== Samhd1 Deoxynucleoside triphosphate triphosphohydrolase SAMHD1 in Mus musculus (entries 1 to 256 of 513) ==

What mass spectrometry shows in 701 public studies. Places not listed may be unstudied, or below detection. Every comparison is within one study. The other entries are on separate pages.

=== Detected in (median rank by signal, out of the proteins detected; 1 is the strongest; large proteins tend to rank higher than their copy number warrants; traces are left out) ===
  splenic CD4+ T cells [rank 23 of 1700 (1 study)]
  B cells [rank 51 of 6000 (3 studies, 31 to 360)]
  spleen B cells [rank 50 of 5900 (2 studies, 38 to 63)]
  spleen T cells [rank 38 of 3300 (1 study)]
  naive CD4+ T cells [rank 46 of 3500 (4 studies, 19 to 51)]
  CD4+ T cells [rank 71 of 6100 (9 studies, middle half 64 to 160)]
  activated B cells [rank 86 of 7800 (2 studies, 26 to 150)]
  spinal cord macrophages [rank 91 of 8400 (1 study)]
  peritoneal exudate cells [rank 75 of 4700 (1 study)]
  lymph node T cells [rank 100 of 7000 (1 study)]
  induced regulatory T cells [rank 88 of 3800 (1 study)]
  T cells [rank 110 of 5100 (4 studies, 54 to 620)]
  naive CD8+ T cells [rank 100 of 4700 (2 studies, 62 to 150)]
  liver sinusoidal endothelial cells [rank 120 of 6500 (1 study)]
  spleen [rank 120 of 6100 (13 studies, middle half 99 to 260)]
  dorsal root ganglion macrophages [rank 69 of 1900 (1 study)]
  activated splenocytes [rank 130 of 5000 (1 study)]
  peritoneal macrophages [rank 160 of 6800 (1 study)]
  preosteoclasts [rank 150 of 5600 (1 study)]
  liver endothelial cells [rank 130 of 4100 (1 study)]
  bone marrow monocytes [rank 140 of 4100 (1 study)]
  activated CD4+ T cells [rank 150 of 4600 (2 studies, 150 to 160)]
  lung neutrophils [rank 150 of 4000 (2 studies)]
  glomeruli [rank 250 of 9700 (1 study)]
  marginal zone B cells [rank 180 of 4900 (1 study)]
  splenic marginal zone B cells [rank 180 of 4900 (1 study)]
  Hoxb8-derived neutrophils [rank 170 of 3900 (1 study)]
  blood myeloid cells [rank 230 of 6000 (1 study)]
  T-cell blasts [rank 190 of 4100 (1 study)]
  dendritic cells [rank 71 of 560 (1 study)]
  splenic red pulp macrophages [rank 270 of 6400 (1 study)]
  peritoneal mast cells [rank 240 of 4700 (1 study)]
  hepatocellular carcinoma tumor [rank 120 of 1100 (1 study)]
  CD8+ T cells [rank 300 of 6500 (15 studies, middle half 220 to 570)]
  Th17 cells [rank 270 of 4600 (2 studies, 210 to 320)]
  lung [rank 280 of 5000 (22 studies, middle half 180 to 400)]
  bone marrow inflammatory monocytes [rank 330 of 6700 (1 study)]
  monocytic MDSCs [rank 180 of 1900 (1 study)]
  bone marrow-derived macrophages [rank 260 of 3600 (13 studies, middle half 180 to 350)]
  pericytes [rank 310 of 5000 (1 study)]
  Th2 cells [rank 380 of 7200 (2 studies, 240 to 510)]
  sublingual gland [rank 280 of 3900 (1 study)]
  γδT17 cells [rank 370 of 6100 (1 study)]
  microglia [rank 350 of 5600 (10 studies, middle half 300 to 440)]
  cecal submucosal edema [rank 220 of 2100 (1 study)]
  bone marrow neutrophils [rank 310 of 3700 (4 studies, 170 to 380)]
  Pfa1 embryonic fibroblasts [rank 220 of 1900 (1 study)]
  GT1-7 cells [rank 320 of 3700 (1 study)]
  spermatogonia [rank 400 of 5900 (2 studies, 300 to 510)]
  kidney glomerulus [rank 500 of 8800 (1 study)]
  skin fibroblasts [rank 400 of 5400 (1 study)]
  glomerular endothelial cells [rank 350 of 4000 (1 study)]
  synovial fluid [rank 260 of 2000 (1 study)]
  MH22a cells [rank 460 of 6300 (1 study)]
  cytotoxic T cells [rank 470 of 6600 (5 studies, 300 to 510)]
  activated T cells [rank 280 of 2300 (1 study)]
  lung endothelial cells [rank 180 of 900 (1 study)]
  cortical astrocytes [rank 480 of 6500 (1 study)]
  bone marrow-derived dendritic cells (Mus musculus with Murine coronavirus) [rank 310 of 2600 (1 study)]
  subcutaneous adipose tissue [rank 490 of 6200 (2 studies, 470 to 500)]
  fibroblasts [rank 490 of 6400 (2 studies, 480 to 510)]
  mesangial cells [rank 370 of 3500 (1 study)]
  forebrain [rank 550 of 7600 (1 study)]
  ML-1 cells [rank 550 of 7000 (1 study)]
  gonadal white adipocytes [rank 570 of 7600 (1 study)]
  natural killer cells [rank 450 of 4600 (2 studies, 120 to 780)]
  subcutaneous white adipose tissue [rank 520 of 6100 (3 studies, 390 to 580)]
  lineage-negative bone marrow cells [rank 420 of 4000 (1 study)]
  intestinal villus [rank 220 of 1000 (1 study)]
  podocytes [rank 500 of 5500 (2 studies, 430 to 570)]
  cultured microglia [rank 570 of 7000 (1 study)]
  N9 microglia [rank 550 of 6300 (1 study)]
  bone marrow-derived dendritic cells [rank 380 of 2900 (2 studies, 350 to 410)]
  colon (Mus musculus with Citrobacter rodentium) [rank 490 of 4700 (1 study)]
  forearm bone [rank 570 of 6400 (1 study)]
  bone marrow [rank 570 of 6200 (3 studies, 480 to 660)]
  lung tumor [rank 520 of 5000 (2 studies, 260 to 780)]
  MutuDC cells [rank 590 of 6400 (1 study)]
  B16-F10 cells [rank 640 of 7400 (1 study)]
  calvaria [rank 510 of 4600 (1 study)]
  epididymal white adipose tissue [rank 520 of 4800 (5 studies, 330 to 1100)]
  LLC cells [rank 560 of 5500 (1 study)]
  skeletal muscle endothelial cells [rank 220 of 810 (1 study)]
  Hoxb8-derived macrophages [rank 560 of 5100 (2 studies, 330 to 790)]
  AML cells [rank 600 of 5600 (1 study)]
  paw skin [rank 670 of 6900 (2 studies, 630 to 700)]
  lung fibroblasts [rank 680 of 7100 (1 study)]
  immortalized bone marrow-derived macrophages [rank 550 of 4400 (5 studies, 180 to 930)]
  iKras PDAC cells [rank 600 of 5100 (1 study)]
  cortical GFP-negative cells [rank 530 of 3900 (2 studies, 510 to 540)]
  pelvis [rank 660 of 6100 (1 study)]
  adipose tissue [rank 690 of 6500 (1 study)]
  femur [rank 680 of 6200 (1 study)]
  granulosa cells [rank 480 of 3200 (1 study)]
  visceral adipose tissue [rank 680 of 6300 (2 studies, 520 to 850)]
  macrophages [rank 650 of 5500 (2 studies, 500 to 790)]
  blood basophils [rank 550 of 3700 (1 study)]
  CLU177 cells [rank 580 of 4100 (1 study)]
  Hoxb8 progenitor cells [rank 630 of 4800 (1 study)]
  hepatoma cells [rank 850 of 8600 (1 study)]
  distal colon [rank 700 of 6000 (1 study)]
  Paneth cells [rank 620 of 4600 (1 study)]
  submandibular gland [rank 580 of 3900 (1 study)]
  ileum [rank 580 of 3800 (2 studies, 500 to 660)]
  kidney abscess (Mus musculus with Staphylococcus aureus) [rank 430 of 2100 (1 study)]
  heart endothelial cells [rank 270 of 820 (1 study)]
  small intestine [rank 740 of 6000 (2 studies, 540 to 940)]
  Paneth cells (Mus musculus with Salmonella enterica) [rank 640 of 4600 (1 study)]
  tenocytes [rank 760 of 6200 (1 study)]
  LM3 cells [rank 760 of 5800 (1 study)]
  small cell lung cancer cells [rank 780 of 5700 (1 study)]
  embryo head [rank 880 of 7400 (1 study)]
  alveolar type 2 cells [rank 630 of 3700 (1 study)]
  proximal colon [rank 800 of 5900 (1 study)]
  colon [rank 610 of 3400 (11 studies, middle half 540 to 640)]
  J774A.1 cells [rank 590 of 3200 (2 studies, 240 to 930)]
  BMA3.1A7 cells [rank 770 of 5500 (1 study)]
  kidney (Mus musculus with Mouse kidney parvovirus) [rank 480 of 2100 (1 study)]
  brain endothelial cells [rank 590 of 3100 (7 studies, 120 to 1200)]
  IMG microglial cells [rank 950 of 7700 (2 studies, 930 to 960)]
  jejunum [rank 730 of 4500 (4 studies, 690 to 920)]
  inhibitory forebrain neurons [rank 680 of 3800 (1 study)]
  gastric epithelial cells [rank 740 of 4400 (1 study)]
  immortalized macrophages [rank 650 of 3400 (2 studies, 590 to 720)]
  glomerulus [rank 730 of 4200 (5 studies, 690 to 1500)]
  kidney medullary cells [rank 730 of 4200 (1 study)]
  RAW264.7 cells [rank 790 of 4900 (5 studies, 560 to 940)]
  preMegE bone marrow progenitors [rank 740 of 4200 (1 study)]
  MEF cells [rank 820 of 5100 (1 study)]
  cardiac endothelial cells [rank 530 of 2100 (1 study)]
  intestinal smooth muscle [rank 360 of 960 (1 study)]
  intestinal crypt (Paneth cell-enriched) [rank 360 of 1000 (1 study)]
  J774A.1 cells (Mus musculus with Mycobacterium smegmatis) [rank 240 of 430 (1 study)]
  C2C12 cells [rank 910 of 6100 (2 studies, 810 to 1000)]
  KPK cells [rank 710 of 3700 (1 study)]
  embryonic fibroblasts [rank 820 of 4800 (26 studies, middle half 540 to 1100)]
  mIMCD-3 cells [rank 840 of 5100 (2 studies, 740 to 940)]
  BV-2 cells [rank 920 of 6000 (5 studies, 850 to 1400)]
  colon epithelium (Mus musculus with Citrobacter rodentium) [rank 940 of 6300 (1 study)]
  neocortex [rank 850 of 5100 (1 study)]
  gonadal adipose tissue [rank 960 of 6400 (1 study)]
  blood progenitor cells [rank 1100 of 8300 (1 study)]
  EpH4 cells [rank 520 of 1800 (1 study)]
  diaphragm [rank 960 of 6100 (1 study)]
  colon epithelial cells [rank 860 of 4700 (5 studies, 490 to 1800)]
  ovary [rank 1000 of 6900 (2 studies, 820 to 1300)]
  calvarial osteoblasts [rank 880 of 4800 (1 study)]
  spermatocytes [rank 1100 of 7000 (1 study)]
  intestine [rank 990 of 6000 (4 studies, 320 to 2400)]
  intestinal epithelial cells [rank 1100 of 7300 (1 study)]
  trachea [rank 460 of 1300 (1 study)]
  Ba/F3 cells [rank 900 of 4900 (3 studies, 720 to 950)]
  large intestine [rank 1100 of 7300 (1 study)]
  anterior presomitic mesoderm [rank 1100 of 7500 (1 study)]
  MIN6 cells [rank 980 of 5600 (2 studies, 440 to 1500)]
  cecum [rank 850 of 4200 (1 study)]
  posterior presomitic mesoderm [rank 1100 of 7400 (1 study)]
  osteoclasts [rank 780 of 3400 (1 study)]
  muscle stem cells [rank 1000 of 5900 (2 studies, 910 to 1100)]
  somites [rank 1200 of 7500 (1 study)]
  thymus [rank 1200 of 7800 (3 studies, 720 to 1400)]
  tail tendon [rank 660 of 2300 (1 study)]
  preCFU-E bone marrow progenitors [rank 920 of 4400 (1 study)]
  retinal progenitor cells [rank 960 of 4700 (1 study)]
  liver-recruited macrophages [rank 960 of 4600 (1 study)]
  fetal liver HSPCs [rank 880 of 3800 (1 study)]
  brown adipose tissue [rank 960 of 4500 (10 studies, middle half 800 to 1300)]
  thoracic aorta [rank 1300 of 7900 (1 study)]
  bronchoalveolar lavage fluid [rank 620 of 1900 (2 studies, 530 to 720)]
  saliva [rank 750 of 2700 (1 study)]
  middle cerebral artery [rank 470 of 1100 (1 study)]
  gastruloids [rank 1000 of 5000 (1 study)]
  abscess interface (Mus musculus with Staphylococcus aureus) [rank 690 of 2200 (1 study)]
  RAW264.7 cells (Mus musculus with Streptococcus suis) [rank 780 of 2800 (1 study)]
  spinal cord neural stem cells [rank 1100 of 5400 (1 study)]
  skin [rank 760 of 2600 (4 studies, 490 to 2000)]
  neuroblastoma tumor [rank 1400 of 8200 (2 studies, 1200 to 1500)]
  bone marrow pro/pre-B cells [rank 970 of 4200 (1 study)]
  cortical thymic epithelial cells [rank 820 of 2900 (1 study)]
  neural stem cells [rank 960 of 4000 (3 studies, 560 to 1900)]
  intestinal dendritic cells [rank 370 of 580 (1 study)]
  pluripotent stem cells [rank 1300 of 7000 (1 study)]
  muscle [rank 910 of 3500 (1 study)]
  cancer-associated fibroblasts [rank 1200 of 5500 (1 study)]
  head [rank 1200 of 5800 (1 study)]
  KP-1 cells [rank 960 of 3600 (1 study)]
  8-cell embryo [rank 1000 of 3900 (2 studies, 990 to 1100)]
  circle of Willis [rank 1000 of 4000 (1 study)]
  forepaw [rank 990 of 3500 (1 study)]
  CT26 cells [rank 780 of 2100 (1 study)]
  stomach [rank 1500 of 7700 (3 studies, 1400 to 1600)]
  intestinal crypts [rank 1000 of 3800 (2 studies, 770 to 1300)]
  embryo [rank 1300 of 5400 (2 studies, 1000 to 1500)]
  morula [rank 1100 of 4300 (2 studies)]
  lymph node fibroblastic reticular cells [rank 910 of 2800 (1 study)]
  colonic mucus [rank 680 of 1500 (1 study)]
  MII oocytes [rank 1300 of 5200 (3 studies, 1100 to 2300)]
  4-cell embryo [rank 1000 of 3600 (2 studies, 990 to 1100)]
  mini-oocytes [rank 1400 of 6000 (1 study)]
  peripheral nerve [rank 950 of 2900 (1 study)]
  B16 cells [rank 1300 of 5600 (1 study)]
  tendon [rank 960 of 3000 (2 studies, 580 to 1400)]
  NIH-3T3 cells [rank 1200 of 4900 (7 studies, 1000 to 1400)]
  liver [rank 1300 of 5000 (82 studies, middle half 1000 to 1500)]
  sciatic nerve [rank 1300 of 5500 (6 studies, 880 to 1600)]
  back skin [rank 1100 of 3600 (1 study)]
  pancreatic islets [rank 1400 of 5900 (5 studies, 890 to 3100)]
  astrocytes [rank 1500 of 6800 (2 studies, 550 to 2500)]
  gonadal white adipose tissue [rank 620 of 1000 (1 study)]
  cortical neurons (Mus musculus with West Nile virus) [rank 1300 of 4800 (1 study)]
  NSC-34 cells [rank 1500 of 6300 (1 study)]
  forebrain excitatory neurons [rank 1300 of 4700 (1 study)]
  cerebrospinal fluid [rank 1000 of 2800 (1 study)]
  neural progenitor cells [rank 1300 of 4600 (2 studies, 1100 to 1500)]
  MPC3 cells [rank 970 of 2500 (1 study)]
  right atrium [rank 1400 of 5500 (2 studies, 1400 to 1500)]
  pancreas [rank 1700 of 7400 (2 studies, 1500 to 1800)]
  aorta [rank 1200 of 3600 (5 studies, 700 to 1700)]
  heart left ventricle [rank 1300 of 4600 (4 studies, 920 to 1800)]
  ileum (Mus musculus with Schistosoma mansoni) [rank 640 of 1100 (1 study)]
  late 2-cell embryo [rank 1400 of 5200 (2 studies, 1000 to 1900)]
  Neuro-2a cells [rank 1700 of 7200 (2 studies, 1500 to 1900)]
  hepatocytes [rank 1600 of 6600 (3 studies, 1200 to 1900)]
  leukemia stem cells [rank 1600 of 6100 (2 studies, 1100 to 2000)]
  C2C12 myoblasts [rank 840 of 1700 (1 study)]
  Y1 cells [rank 1200 of 3400 (1 study)]
  Pfa1 cells [rank 1300 of 4100 (1 study)]
  aortic arch [rank 910 of 1900 (2 studies, 640 to 1200)]
  round spermatids [rank 1600 of 6100 (2 studies, 950 to 2300)]
  left atrium [rank 1500 of 5300 (2 studies, 1400 to 1600)]
  full-grown oocytes [rank 1200 of 3200 (2 studies, 1000 to 1400)]
  muscle satellite cells [rank 1100 of 2700 (1 study)]
  soleus muscle [rank 1400 of 4500 (6 studies, 1200 to 1900)]
  small mesenteric artery [rank 700 of 1100 (1 study)]
  prostate [rank 1200 of 3100 (2 studies)]
  pancreatic cancer organoids [rank 1500 of 5100 (1 study)]
  oocytes [rank 1300 of 3600 (4 studies, 840 to 1400)]
  Hepa 1-6 cells [rank 1700 of 6100 (2 studies, 1300 to 2100)]
  rectus femoris muscle [rank 1100 of 2700 (1 study)]
  kidney [rank 1600 of 5200 (23 studies, middle half 1200 to 1900)]
  dorsal root ganglion [rank 2000 of 7900 (3 studies, 1900 to 2400)]
  cochlea [rank 790 of 1300 (1 study)]
  bEnd.3 cells [rank 1600 of 5300 (2 studies)]
  2-cell embryo [rank 1100 of 2200 (1 study)]
  mammary tumor cells [rank 1200 of 2800 (2 studies, 930 to 1400)]
  lacrimal gland [rank 870 of 1500 (1 study)]
  E0771 cells [rank 1800 of 6000 (1 study)]
  intestinal organoids [rank 1500 of 4600 (3 studies, 1400 to 1900)]
  lung tumor-derived cells [rank 970 of 1800 (1 study)]
  heart infarct border zone [rank 1200 of 2900 (1 study)]
  type II pneumocytes [rank 920 of 1600 (1 study)]
  tibialis anterior muscle [rank 1000 of 1900 (2 studies, 390 to 1600)]
  blastocyst [rank 1600 of 5100 (2 studies, 1300 to 2000)]
  mast cells [rank 1900 of 6600 (1 study)]
  cardiomyocytes [rank 1800 of 5800 (2 studies, 1600 to 2100)]
  embryonic stem cells [rank 1700 of 5000 (25 studies, middle half 1300 to 1900)]